Mus musculus Trpc4 (Short transient receptor potential channel 4)

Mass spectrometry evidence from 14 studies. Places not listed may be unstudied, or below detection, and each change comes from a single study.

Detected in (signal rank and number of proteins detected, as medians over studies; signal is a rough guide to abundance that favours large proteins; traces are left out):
- cerebral cortex [rank 4500 of 8600 (1 study)]
- hippocampus [rank 4000 of 6500 (2 studies, 3100 to 4900)]
- spleen [rank 4600 of 8100 (3 studies, 3400 to 5100)]
- hippocampal neurons [rank 4600 of 8000 (1 study)]
- IMG microglial cells [rank 5000 of 7300 (1 study)]
- primary neurons [rank 5900 of 9200 (1 study)]
- glomeruli [rank 6600 of 9700 (1 study)]
- brain [rank 6800 of 9900 (1 study)]

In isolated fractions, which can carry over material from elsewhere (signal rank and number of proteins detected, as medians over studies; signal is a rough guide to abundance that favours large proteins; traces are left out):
- primary hepatocytes, culture medium [rank 710 of 2900 (1 study)]

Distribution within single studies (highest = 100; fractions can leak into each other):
- cerebellum 100, hippocampus 12, cerebral cortex 7

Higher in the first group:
- liver-specific Uox knockout vs control, in kidney of mice with hepatocyte-specific Uox deletion and control mice: 3.6x (n=6)

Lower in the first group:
- 4 weeks vs 1 week of age, in brain of C57BL/6J mice: 1.7x (n=9)
- 4 weeks vs 1 week of age, in kidney of C57BL/6J mice: 2.6x (n=10)